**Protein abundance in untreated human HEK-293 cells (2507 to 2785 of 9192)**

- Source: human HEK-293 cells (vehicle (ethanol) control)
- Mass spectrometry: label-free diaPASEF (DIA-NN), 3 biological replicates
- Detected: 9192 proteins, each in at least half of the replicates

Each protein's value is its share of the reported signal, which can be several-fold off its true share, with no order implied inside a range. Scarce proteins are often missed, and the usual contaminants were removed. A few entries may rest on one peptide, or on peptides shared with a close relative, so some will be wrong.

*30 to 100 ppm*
- AARS2 [Q5JTZ9]
- AASS [Q9UDR5]
- ABCC4 [O15439]
- ABI1 [Q8IZP0]
- ABI2 [Q9NYB9]
- ACADSB [P45954]
- ACOT13 [Q9NPJ3]
- ACSF2 [Q96CM8]
- ACY1 [Q03154]
- ADAT2 [Q7Z6V5]
- ADNP [Q9H2P0]
- ADO [Q96SZ5]
- AKAP8 [O43823]
- AKAP8L [Q9ULX6]
- ALDH6A1 [Q02252]
- AP1S2 [P56377]
- ARMCX3 [Q9UH62]
- ARPC5L [Q9BPX5]
- ASB6 [Q9NWX5]
- ASCC1 [Q8N9N2]
- ASCC3 [Q8N3C0]
- ASF1A [Q9Y294]
- ATP13A1 [Q9HD20]
- ATP6V0D1 [P61421]
- ATP6V1F [Q16864]
- ATP6V1H [Q9UI12]
- AUP1 [Q9Y679]
- BABAM2 [Q9NXR7]
- BCAT1 [P54687]
- BCL7C [Q8WUZ0]
- BICRA [Q9NZM4]
- BNIP2 [Q12982]
- BRAT1 [Q6PJG6]
- BRI3BP [Q8WY22]
- BZW1 [Q7L1Q6]
- C9orf78 [Q9NZ63]
- CBFB [Q13951]
- CCDC12 [Q8WUD4]
- CCDC25 [Q86WR0]
- CCDC43 [Q96MW1]
- CHID1 [Q9BWS9]
- CHP1 [Q99653]
- CHUK [O15111]
- CIAO1 [O76071]
- CIP2A [Q8TCG1]
- CLP1 [Q92989]
- CMC2 [Q9NRP2]
- CMTR1 [Q8N1G2]
- CNPY3 [Q9BT09]
- COMMD8 [Q9NX08]
- COPS8 [Q99627]
- CSNK2A2 [P19784]
- CUL5 [Q93034]
- CWC27 [Q6UX04]
- CYB5R1 [Q9UHQ9]
- DBT [P11182]
- DCAF13 [Q9NV06]
- DCPS [Q96C86]
- DCTD [P32321]
- DDAH2 [O95865]
- DDX54 [Q8TDD1]
- DECR1 [Q16698]
- DERL1 [Q9BUN8]
- DHTKD1 [Q96HY7]
- DHX16 [O60231]
- DOCK7 [Q96N67]
- DVL2 [O14641]
- DYNC1LI2 [O43237]
- EGLN1 [Q9GZT9]
- EHMT1 [Q9H9B1]
- EHMT2 [Q96KQ7]
- EIF2B2 [P49770]
- EIF2B4 [Q9UI10]
- EIF4G3 [O43432]
- EMC2 [Q15006]
- EMC8 [O43402]
- ERI3 [O43414]
- ESF1 [Q9H501]
- ETHE1 [O95571]
- EXOC4 [Q96A65]
- EXOSC8 [Q96B26]
- EYA3 [Q99504]
- FAM120A [Q9NZB2]
- FBXO30 [Q8TB52]
- FCHO2 [Q0JRZ9]
- FDXR [P22570]
- FERMT2 [Q96AC1]
- FKBP2 [P26885]
- FLII [Q13045]
- FNTB [P49356]
- FRG1 [Q14331]
- GALNT7 [Q86SF2]
- GATC [O43716]
- GCC2 [Q8IWJ2]
- GIGYF2 [Q6Y7W6]
- GLB1 [P16278]
- GNA13 [Q14344]
- GNAQ [P50148]
- GNB1L [Q9BYB4]
- GNB4 [Q9HAV0]
- GNS [P15586]
- GPD1L [Q8N335]
- GTF2F2 [P13984]
- HACL1 [Q9UJ83]
- HDAC1 [Q13547]
- HDHD2 [Q9H0R4]
- HTT [P42858]
- IDH3G [P51553]
- IGF1R [P08069]
- IKBIP [Q70UQ0]
- ILK [Q13418]
- INCENP [Q9NQS7]
- INTS11 [Q5TA45]
- INTS9 [Q9NV88]
- IQGAP2 [Q13576]
- IST1 [P53990]
- ITGB6 [P18564]
- KMT2A [Q03164]
- KRI1 [Q8N9T8]
- LCP1 [P13796]
- LRBA [P50851]
- LRRC57 [Q8N9N7]
- LRRFIP1 [Q32MZ4]
- LSS [P48449]
- LZIC [Q8WZA0]
- MAK16 [Q9BXY0]
- MAP2K4 [P45985]
- MAP3K7 [O43318]
- MARCHF5 [Q9NX47]
- MBD3 [O95983]
- MED1 [Q15648]
- MIA3 [Q5JRA6]
- MIER1 [Q8N108]
- MINDY3 [Q9H8M7]
- MPST [P25325]
- MRPL38 [Q96DV4]
- MRPL50 [Q8N5N7]
- MRPL58 [Q14197]
- MRPS35 [P82673]
- MT-ND1 [P03886]
- MT2A [P02795]
- MTX2 [O75431]
- MYO1B [O43795]
- NDE1 [Q9NXR1]
- NDUFC2 [O95298]
- NEDD8 [Q15843]
- NELFA [Q9H3P2]
- NFU1 [Q9UMS0]
- NGDN [Q8NEJ9]
- NOP10 [Q9NPE3]
- NUBP1 [P53384]
- NUDCD1 [Q96RS6]
- NUDT1 [P36639]
- NUP35 [Q8NFH5]
- NUP88 [Q99567]
- NVL [O15381]
- OGFOD1 [Q8N543]
- OGFR [Q9NZT2]
- OSBPL8 [Q9BZF1]
- PAGR1 [Q9BTK6]
- PAK1IP1 [Q9NWT1]
- PALD1 [Q9ULE6]
- PAPSS2 [O95340]
- PCK2 [Q16822]
- PDCD2L [Q9BRP1]
- PEX19 [P40855]
- PICALM [Q13492]
- PLOD3 [O60568]
- PNPO [Q9NVS9]
- POGLUT3 [Q7Z4H8]
- POLA1 [P09884]
- POLD3 [Q15054]
- POLG2 [Q9UHN1]
- POLR1B [Q9H9Y6]
- POLR3A [O14802]
- POP4 [O95707]
- PPAN [Q9NQ55]
- PPIL3 [Q9H2H8]
- PPM1A [P35813]
- PRCC [Q92733]
- PRMT3 [O60678]
- PRPF38A [Q8NAV1]
- PRRC2A [P48634]
- PTDSS1 [P48651]
- PTK2 [Q05397]
- PTMS [P20962]
- PTP4A1 [Q93096]
- QNG1 [Q5T6V5]
- QRICH1 [Q2TAL8]
- RAB23 [Q9ULC3]
- RAB6B [Q9NRW1]
- RADX [Q6NSI4]
- RAP1B [P61224]
- RAP1GDS1 [P52306]
- RBBP9 [O75884]
- RBPJ [Q06330]
- RELA [Q04206]
- REXO4 [Q9GZR2]
- RHBDD2 [Q6NTF9]
- RHEB [Q15382]
- RNMT [O43148]
- RPS6KA3 [P51812]
- RPUSD3 [Q6P087]
- RRBP1 [Q9P2E9]
- RUFY1 [Q96T51]
- S100A10 [P60903]
- SAP30 [O75446]
- SAR1B [Q9Y6B6]
- SBF1 [O95248]
- SDAD1 [Q9NVU7]
- SEC24A [O95486]
- SELENOI [Q9C0D9]
- SEPTIN8 [Q92599]
- SETD7 [Q8WTS6]
- SF3B4 [Q15427]
- SHPK [Q9UHJ6]
- SIRT2 [Q8IXJ6]
- SKA3 [Q8IX90]
- SKIC2 [Q15477]
- SKP2 [Q13309]
- SLC12A2 [P55011]
- SLC29A1 [Q99808]
- SLC31A1 [O15431]
- SMARCB1 [Q12824]
- SMARCD2 [Q92925]
- SMC6 [Q96SB8]
- SMPD4 [Q9NXE4]
- SNCA [P37840]
- SNX17 [Q15036]
- SNX27 [Q96L92]
- SPC25 [Q9HBM1]
- SPRYD4 [Q8WW59]
- SSU72 [Q9NP77]
- STAT3 [P40763]
- STRN [O43815]
- STRN4 [Q9NRL3]
- STXBP1 [P61764]
- SUGP2 [Q8IX01]
- SUN1 [O94901]
- TFB1M [Q8WVM0]
- TFCP2 [Q12800]
- THOC1 [Q96FV9]
- THOC6 [Q86W42]
- TMEM160 [Q9NX00]
- TMEM201 [Q5SNT2]
- TMEM205 [Q6UW68]
- TMEM38B [Q9NVV0]
- TMEM70 [Q9BUB7]
- TP53BP1 [Q12888]
- TPM1 [P09493]
- TPP1 [O14773]
- TRIM33 [Q9UPN9]
- TRMT1L [Q7Z2T5]
- TST [Q16762]
- TTK [P33981]
- TUBB3 [Q13509]
- TUBGCP2 [Q9BSJ2]
- UBE2R2 [Q712K3]
- UBE3A [Q05086]
- UGDH [O60701]
- UNC119B [A6NIH7]
- UPF3B [Q9BZI7]
- UTP14A [Q9BVJ6]
- UTP4 [Q969X6]
- VIRMA [Q69YN4]
- VPS37C [A5D8V6]
- WASHC5 [Q12768]
- WBP11 [Q9Y2W2]
- WDHD1 [O75717]
- WDR33 [Q9C0J8]
- WDR70 [Q9NW82]
- XPO4 [Q9C0E2]
- ZC3H4 [Q9UPT8]
- ZFAND6 [Q6FIF0]
- ZNF324 [O75467]
- ZNF330 [Q9Y3S2]
- ZNF622 [Q969S3]
- ZNF638 [Q14966]
- ZNF644 [Q9H582]